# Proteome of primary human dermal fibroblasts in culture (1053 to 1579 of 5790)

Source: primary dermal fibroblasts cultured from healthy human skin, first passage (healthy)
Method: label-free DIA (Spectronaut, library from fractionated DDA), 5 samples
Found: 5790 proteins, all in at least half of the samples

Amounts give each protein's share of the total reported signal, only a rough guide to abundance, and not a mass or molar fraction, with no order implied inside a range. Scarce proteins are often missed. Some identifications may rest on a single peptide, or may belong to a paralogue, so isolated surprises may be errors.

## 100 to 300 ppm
ABCD3; ACO2; ADAM9; AK4; AKR1B1; ALCAM; ALDH1L1; ANP32E; ANXA7; AP3B1; AP3D1; API5; APPL2.
ARL8A; ASNS; ATP2B4; ATP5F1D; ATP6V1B1; ATP6V1B2; ATP6V1G1; BCLAF1; BLTP2; BLVRB; BOLA2; BUB3; BZW1.
C1QBP; CADPS; CDV3; CEP128; CHMP5; CHORDC1; CKB; CMC1; COL11A1; COPG2; COPS2; COPS6; CPNE1.
CSNK2A1; CSNK2B; CTNNB1; DCTN3; DHCR24; DICER1; DNAJA1; DNASE2; DPP7; DRAP1; DRG1; DYNLT3; ECE1.
EFTUD2; EIF1B; EIF3L; EIF3M; EIF4A2; EIF4A3; ELOVL5; EMC4; EMC6; EPHX1; EPRS1; ETF1; FAF2.
FAHD1; FAHD2A; FARSA; FEN1; FH; FHL2; FMC1; G6PD; GABARAP; GALK1; GALNT3; GBF1; GLS.
GM2A; GPS1; GPX4; GRSF1; GSTK1; GUF1; H1-10; H1-3; H3C15; HARS1; HAT1; HDDC3; HEBP1.
HIP1; HLA-B; HLA-F; HSBP1; HSD17B10; HSPB8; IDH3A; IFT88; IGF2BP3; IKBIP; IMPDH1; IPO7; ITPA.
KARS1; KCTD12; KIRREL1; LAMTOR2; LASP1; LGMN; LMNB1; LPCAT1; LSS; LUC7L2; LYPLA1; MANF; MAP2K1.
MCM4; MCM5; MCM7; MCRIP1; MLEC; MPP2; MRPL34; MT-ATP8; MXRA8; MYADM; NDUFB8; NDUFB9; NEK7.
NENF; NIT2; NPEPPS; NPLOC4; NRDC; OCIAD1; OGDH; OSBP; OSTF1; OXSR1; PACSIN2; PAICS; PAPSS1.
PDCD6; PDLIM5; PDXDC1; PGM1; PIGN; PLBD2; PLP2; PLS3; PPFIBP1; PPP1R12A; PRCP; PRKAR1A; PRMT5.
PRPF8; PSMA6; PSMB3; PSMD1; PSMD13; PSMD14; PSMD2; PSMD6; PSMD7; PSMD9; PTMS; PTRH2; PTTG1IP.
RAB13; RAB31; RAD23A; RAI14; RAP1A; RBBP7; RBM14; RPF2; RPL26L1; RPN2; RRS1; RTRAF; RUVBL1.
SARNP; SDCBP; SDF4; SEC22B; SELENOF; SERPINB8; SF1; SF3B3; SFXN3; SLTM; SMU1; SNRPA; SNRPB.
SNRPD3; SNX1; SNX18; SRP68; SRSF10; STAM; SUGT1; SUMF2; SWAP70; SYNM; TAF15; TAPBP; TARS1.
TBL2; TGFB1I1; TICAM2; TIMM23; TLN2; TM9SF3; TMEM167A; TMEM33; TNS1; TOM1; TOMM22; TOMM34; TPD52L2.
TPP2; TRPV2; TTN; TXNRD1; UAP1; UBE2M; UQCRC1; UQCRH; VASN; VBP1; VPS35; VTN; YIPF5.

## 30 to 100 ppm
Actin-related protein 2/3 complex subunit 1A (A0A1W2PNV4); ABCF1; ABHD10; ABI1; ACAA1; ACAT2; ACTL6A; ACTR1A; ADI1; ADIRF; ADPRS; AHCYL2.
AKT1S1; ALDH7A1; AP1S1; AP3S1; ATAD3A; ATF6B; ATG3; ATL3; ATP6V1E1; Mitochondrial dicarboxylate carrier (B4DLN1); BAG6; BCAS2.
BID; BLVRA; CAPG; CAST; CBX1; CCDC50; CCS; CCT5; CCT6B; CD109; CELF1; CERS2.
CHD4; CHLSN; CMC2; CMPK1; COPS7A; COX7C; CPSF6; CRK; CRKL; CSDE1; CTBP2; CTHRC1.
CTNNA1; CTSC; CXCL12; CYB5A; DBNL; DHX15; DIS3; DNAJA3; DNAJB5; DNPH1; DPP3; DSP.
DYNC1LI2; EBP; ECI1; EFHD2; EHD3; EIF2B3; EIF3G; EIF3I; EIF5B; ELOVL1; ELP3; EPS8L1.
ERGIC1; EXOSC6; FAM98A; FASN; FAT1; FBXO22; FGF2; FIS1; FKBP7; GALC; GAPVD1; GAR1.
GFPT1; GLB1; GLG1; GLMP; GLRX; GLRX5; GLT8D1; GNA11; GNAS; GNG2; GNG5; GOT1.
GREM1; GSS; GYG1; H2AX; HDGF; HIBADH; HSPA4L; HSPB7; HYPK; IDE; IDH3B; IGFBP3.
ILVBL; ITGA3; JMJD6; L3HYPDH; LAMB1; LAMC1; LANCL1; LBH; LETM1; LNPEP; LNPK; LPP.
LRRC8C; MAP4K5; MARS1; MAX; MBNL1; MCM2; MCM3; MCM6; MCTS1; MED1; MESD; MGST1.
MRPL11; MRPL13; MRPL50; MRPL58; MRTO4; MTREX; MVB12A; MYCBP2; MYH10; NAA50; NAE1; NAMPT.
NAPG; NAXE; NDRG3; NDUFA2; NDUFA9; NDUFAB1; NDUFB4; NDUFB7; NECAP2; NHERF1; NHERF2; NNT.
NOMO3/NOMO2; NOP56; NPC2; NRP2; NTMT1; NUP214; NUP35; NUP43; NUP93; OVCA2; P4HA2; PALLD.
PAM; PAPSS2; PATL1; PCYOX1; PCYT1A; PDCD10; PDIA5; PEX11B; PICALM; PITPNA; PITRM1; PNP.
PNPO; PPME1; PRKAA1; PRKACA; PRNP; PRPS1; PRPSAP2; PRRC1; PSAT1; PSIP1; PSMB7; PSME3.
PTGIS; PTPA; PTPN11; PYCARD; PYCR1; QDPR; RAB11FIP1; RAB14; RAB3GAP1; RAB5B; RAB5C; RALY.
RANBP2; RASA1; RBBP4; RBM39; RBMS1; RCC1; RCN2; RECQL; REEP5; REXO2; RHBDD1; RHOG.
RIC8A; RIDA; RPL36AL; RRAS2; SARS1; SBDS; SCAMP3; SCCPDH; SELENBP1; SEMA7A; SERPINA10; SERPINB1.
SERPINB2; SERPINC1; SERPINE1; SF3B2; SFN; SGTA; SH3PXD2B; SLC1A5; SLC2A1; SLC31A1; SNRNP70; SNRPA1.
SNRPF; SNX9; SQOR; SRCIN1; SREK1; SRP14; SRPRB; SRRM1; SRRM2; SSB; STAU1; STEAP3.
STIM1; SUMO2; SUPT4H1; SYNE3; TCERG1; TEP1; TGM2; TM9SF4; TMED4; TMED5; TMEM97; TMX1.
TNKS1BP1; TOR1AIP1; TTC1; TTC28; TTLL12; TUBA4A; TXN2; TXNL1; UBA3; UBA6; UBAP2L; UBE2E2.
UBFD1; UBL5; UBQLN2; UBR4; UBXN4; UCHL3; UPF1; UQCR11; USP10; USP39; VASP; WDR77.
XDH; XRN2; YWHAH; ZFPL1; ZNF706.